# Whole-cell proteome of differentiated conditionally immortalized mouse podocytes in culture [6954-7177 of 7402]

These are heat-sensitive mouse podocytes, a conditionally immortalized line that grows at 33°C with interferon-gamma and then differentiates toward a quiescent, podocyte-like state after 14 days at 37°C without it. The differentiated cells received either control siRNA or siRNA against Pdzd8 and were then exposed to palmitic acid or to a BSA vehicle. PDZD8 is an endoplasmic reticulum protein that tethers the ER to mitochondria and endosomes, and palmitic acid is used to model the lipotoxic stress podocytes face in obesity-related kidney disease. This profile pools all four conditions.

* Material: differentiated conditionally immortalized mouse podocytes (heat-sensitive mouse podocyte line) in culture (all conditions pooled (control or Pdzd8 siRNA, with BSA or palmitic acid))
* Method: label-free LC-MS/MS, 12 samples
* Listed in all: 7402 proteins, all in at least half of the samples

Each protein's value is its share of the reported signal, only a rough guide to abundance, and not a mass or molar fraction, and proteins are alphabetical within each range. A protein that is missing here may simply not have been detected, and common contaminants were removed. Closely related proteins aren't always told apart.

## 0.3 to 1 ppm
4930522L14Rik (RIKEN cDNA 4930522L14 gene); Abcd1 (ATP-binding cassette sub-family D member 1); Adat3 (Probable inactive tRNA-specific adenosine deaminase-like protein 3); Adck5 (Uncharacterized aarF domain-containing protein kinase 5); Aggf1 (Angiogenic factor with G patch and FHA domains 1); Aldh1l1 (Cytosolic 10-formyltetrahydrofolate dehydrogenase); Anapc11 (Anaphase-promoting complex subunit 11); Ankrd12 (Ankyrin repeat domain 12); Aox2 (Aldehyde oxidase 2); Arfrp1 (ADP-ribosylation factor-related protein 1); Arhgap31 (Rho GTPase-activating protein 31); Armcx5 (Armadillo repeat-containing X-linked protein 5); Ash1l (Histone-lysine N-methyltransferase ASH1L); Asxl2 (Putative Polycomb group protein ASXL2); Atg101 (Autophagy-related protein 101); Bap1 (Ubiquitin carboxyl-terminal hydrolase BAP1); Bcorl1 (BCL-6 corepressor-like protein 1); Borcs7 (BLOC-1-related complex subunit 7); Brpf1 (Peregrin); Btbd10 (BTB/POZ domain-containing protein 10).
Btbd2 (BTB (POZ) domain containing 2); Btg1 (Protein BTG1); Cacna1g (Voltage-dependent T-type calcium channel subunit alpha); Camkmt (Calmodulin-lysine N-methyltransferase); Ccng2 (Cyclin-G2); Cdadc1 (Cytidine and dCMP deaminase domain-containing protein 1); Cdkl2 (Cyclin-dependent kinase-like 2); Cdr2 (Cerebellar degeneration-related protein 2); Celsr1 (Cadherin EGF LAG seven-pass G-type receptor 1); Cep104 (Centrosomal protein of 104 kDa); Cep164 (Centrosomal protein of 164 kDa); Cep350 (Centrosome-associated protein 350); Cep95 (Centrosomal protein of 95 kDa); Cfap410 (Cilia- and flagella-associated protein 410); Chst7 (Carbohydrate sulfotransferase 7); Cited2 (Cbp/p300-interacting transactivator 2); Cop1 (E3 ubiquitin-protein ligase COP1); Cptp (Ceramide-1-phosphate transfer protein); Ctdspl (CTD small phosphatase-like protein); Cyp4a12b (Cytochrome P450 4A12B).
Cysltr1 (Cysteinyl leukotriene receptor 1); Dapp1 (Dual adapter for phosphotyrosine and 3-phosphotyrosine and 3-phosphoinositide); Dck (Deoxycytidine kinase); Ddo (D-aspartate oxidase); Det1 (DET1 homolog); Dffb (DNA fragmentation factor subunit beta); Dhx33 (ATP-dependent RNA helicase DHX33); Dmac2 (Distal membrane-arm assembly complex protein 2); Dmtf1 (Cyclin-D-binding Myb-like transcription factor 1); Eeig1 (Early estrogen-induced gene 1 protein); Elf4 (ETS-related transcription factor Elf-4); Erbb4 (Receptor tyrosine-protein kinase erbB-4); Ercc6 (DNA excision repair protein ERCC-6); Esco1 (N-acetyltransferase ESCO1); Fam210a (Protein FAM210A); Fastkd1 (FAST kinase domain-containing protein 1, mitochondrial); Fbf1 (Fas-binding factor 1); Fbxl2 (F-box/LRR-repeat protein 2); Fbxo31 (F-box only protein 31); Fgf18 (Fibroblast growth factor 18).
Fgfr3 (Fibroblast growth factor receptor 3); Fktn (Ribitol-5-phosphate transferase FKTN); Fnip2 (Folliculin-interacting protein 2); Fosb (Protein FosB); Foxp1 (Forkhead box protein P1); Gabpb1 (GA-binding protein subunit beta-1); Gabpb2 (GA-binding protein subunit beta-2); Galnt12 (Polypeptide N-acetylgalactosaminyltransferase 12); Gdpgp1 (GDP-D-glucose phosphorylase 1); Gemin6 (Gem-associated protein 6); Gna12 (Guanine nucleotide-binding protein subunit alpha-12); Gstcd (Glutathione S-transferase C-terminal domain-containing protein); Haus3 (HAUS augmin-like complex subunit 3); Hfe (Hereditary hemochromatosis protein homolog); Hivep2 (Transcription factor HIVEP2); Ice1 (Little elongation complex subunit 1); Icmt (Protein-S-isoprenylcysteine O-methyltransferase); Iffo2 (Intermediate filament family orphan 2); Igsf9b (Protein turtle homolog B); Ing1 (Inhibitor of growth protein 1).
Ino80 (Chromatin-remodeling ATPase INO80); Ino80b (INO80 complex subunit B); Insyn1 (Inhibitory synaptic factor 1); Kansl1 (KAT8 regulatory NSL complex subunit 1); Kiz (Centrosomal protein kizuna); Kmt5a (N-lysine methyltransferase KMT5A); Krcc1 (Lysine-rich coiled-coil protein 1); Kremen1 (Kremen protein 1); Lama2 (Laminin subunit alpha-2); Letmd1 (LETM1 domain-containing protein 1); Lfng (Beta-1,3-N-acetylglucosaminyltransferase lunatic fringe); Lipt2 (Octanoyl-[acyl-carrier-protein]:protein N-octanoyltransferase LIPT2, mitochondrial); Lpar6 (Lysophosphatidic acid receptor 6); Lrig3 (Leucine-rich repeats and immunoglobulin-like domains protein 3); Lrrc49 (Leucine-rich repeat-containing protein 49); Lsp1 (Lymphocyte-specific protein 1); Lysmd4 (LysM and putative peptidoglycan-binding domain-containing protein 4); Madd (MAP kinase-activating death domain protein); Map3k1 (Mitogen-activated protein kinase kinase kinase 1); Map3k21 (Mitogen-activated protein kinase kinase kinase 21).
Map3k5 (Mitogen-activated protein kinase kinase kinase 5); Maz (Myc-associated zinc finger protein); Mdfic (MyoD family inhibitor domain-containing protein); Mdm1 (Nuclear protein MDM1); Mmadhc (Cobalamin trafficking protein CblD); Mtg1 (Mitochondrial ribosome-associated GTPase 1); Mtmr4 (Phosphatidylinositol-3,5-bisphosphate 3-phosphatase MTMR4); Myo19 (Unconventional myosin-XIX); Ncaph (Condensin complex subunit 2); Ncaph2 (Condensin-2 complex subunit H2); Ncoa1 (Nuclear receptor coactivator 1); Ndfip2 (NEDD4 family-interacting protein 2); Nfkbie (NF-kappa-B inhibitor epsilon); Nkapd1 (NKAP domain containing 1); Nkiras1 (NF-kappa-B inhibitor-interacting Ras-like protein 1); Nphp4 (Nephrocystin-4); Ogfod2 (2-oxoglutarate and iron-dependent oxygenase domain-containing protein 2); Ogn (Mimecan); Orai1 (Calcium release-activated calcium channel protein 1); Orc2 (Origin recognition complex subunit 2).
Pank3 (Pantothenate kinase 3); Papolg (Poly(A) polymerase gamma); Parl (Presenilin-associated rhomboid-like protein, mitochondrial); Pdgfrb (Platelet-derived growth factor receptor beta); Pdss2 (All trans-polyprenyl-diphosphate synthase PDSS2); Pex11g (Peroxisomal membrane protein 11C); Phc1 (Polyhomeotic-like protein 1); Phf1 (PHD finger protein 1); Phf12 (PHD finger protein 12); Phyhip (Phytanoyl-CoA hydroxylase-interacting protein); Pinx1 (PIN2/TERF1-interacting telomerase inhibitor 1); Plcxd2 (PI-PLC X domain-containing protein 2); Plekha8 (Pleckstrin homology domain-containing family A member 8); Plekhh1 (Pleckstrin homology domain-containing family H member 1); Plekho1 (Pleckstrin homology domain-containing family O member 1); Pms1 (PMS1 homolog 1, mismatch repair system component); Polr2i (DNA-directed RNA polymerase II subunit RPB9); Ppm1d (Protein phosphatase 1D); Ppp2r3c (Serine/threonine-protein phosphatase 2A regulatory subunit B'' subunit gamma); Prdm15 (PR domain zinc finger protein 15).
Prr14l (Proline rich 14-like); Ptp4a2 (Protein tyrosine phosphatase type IVA 2); Ptpmt1 (Phosphatidylglycerophosphatase and protein-tyrosine phosphatase 1); Ptpn6 (Tyrosine-protein phosphatase non-receptor type 6); Pygl (Glycogen phosphorylase, liver form); Rab30 (Ras-related protein Rab-30); Ralgps2 (Ras-specific guanine nucleotide-releasing factor RalGPS2); Rassf3 (Ras association domain-containing protein 3); Rbm38 (RNA-binding protein 38); Rbp1 (Retinol-binding protein 1); Rcn3 (Reticulocalbin-3); Resf1 (Retroelement silencing factor 1); Rhou (Rho-related GTP-binding protein RhoU); Riox1 (Ribosomal oxygenase 1); Rit1 (GTP-binding protein Rit1); Rnaseh2b (Ribonuclease H2 subunit B); Rnf10 (E3 ubiquitin-protein ligase RNF10); Rpa3 (Replication protein A 14 kDa subunit); Rragd (Ras-related GTP-binding protein D); Rrm2 (Ribonucleoside-diphosphate reductase subunit M2).
Rrs1 (Ribosome biogenesis regulatory protein homolog); Rtkn (Rhotekin); Runx2 (Runt-related transcription factor 2); Rusc1 (AP-4 complex accessory subunit RUSC1); Sanbr (SANT and BTB domain regulator of class switch recombination); Sarm1 (NAD(+) hydrolase SARM1); Sc5d (Lathosterol oxidase); Sclt1 (Sodium channel and clathrin linker 1); Sdad1 (Protein SDA1 homolog); Secisbp2l (Selenocysteine insertion sequence-binding protein 2-like); Selenbp1 (Methanethiol oxidase); Serpinb8 (Serpin B8); Sgsm3 (Small G protein signaling modulator 3); Slc22a5 (Organic cation/carnitine transporter 2); Slc36a4 (Neutral amino acid uniporter 4); Slc45a4 (Solute carrier family 45 member 4); Slc8b1 (Mitochondrial sodium/calcium exchanger protein); Slx4 (Structure-specific endonuclease subunit SLX4); Spata6 (Spermatogenesis-associated protein 6); Spindoc (Spindlin interactor and repressor of chromatin-binding protein).
Spring1 (SREBP regulating gene protein); Srebf1 (Sterol regulatory element-binding protein 1); Ssh2 (Protein phosphatase Slingshot homolog 2); Ssna1 (Microtubule nucleation factor SSNA1); St3gal6 (Type 2 lactosamine alpha-2,3-sialyltransferase); Stc1 (Stanniocalcin-1); Supt20h (Transcription factor SPT20 homolog); Taf8 (Transcription initiation factor TFIID subunit 8); Tbc1d20 (TBC1 domain family member 20); Tbc1d9 (TBC1 domain family member 9); Tcf3 (Transcription factor E2-alpha); Tec (Tyrosine-protein kinase Tec); Thap11 (THAP domain-containing protein 11); Tlr3 (Toll-like receptor 3); Tmco4 (Transmembrane and coiled-coil domain-containing protein 4); Tmem65 (Transmembrane protein 65); Tnfsf9 (Tumor necrosis factor ligand superfamily member 9); Tnik (Traf2 and NCK-interacting protein kinase); Topbp1 (DNA topoisomerase 2-binding protein 1); Trak2 (Trafficking protein, kinesin binding 2).
Trdmt1 (tRNA (cytosine(38)-C(5))-methyltransferase); Trpc4ap (Short transient receptor potential channel 4-associated protein); Ttc19 (Tetratricopeptide repeat protein 19, mitochondrial); Ttf1 (Transcription termination factor 1); Twnk (Twinkle mtDNA helicase); Ubn2 (Ubinuclein-2); Uhmk1 (Serine/threonine-protein kinase Kist); Uimc1 (BRCA1-A complex subunit RAP80); Usp31 (Ubiquitin specific peptidase 31); Vangl2 (Vang-like protein 2); Wrap73 (WD repeat-containing protein WRAP73); Wrn (Bifunctional 3'-5' exonuclease/ATP-dependent helicase WRN); Xylb (Xylulose kinase); Ykt6 (Synaptobrevin homolog YKT6); Zbtb3 (Zinc finger and BTB domain-containing protein 3); Zbtb7b (Zinc finger and BTB domain-containing protein 7B); Zcchc9 (Zinc finger CCHC domain-containing protein 9); Zeb2 (Zinc finger E-box-binding homeobox 2); Zfp62 (Zinc finger protein 62); Znf143 (Zinc finger protein 143).
Znf280d (Zinc finger protein 280D); Znf48 (Zinc finger protein 48); Znf629 (Zinc finger protein 629); Znf652 (Zinc finger protein 652).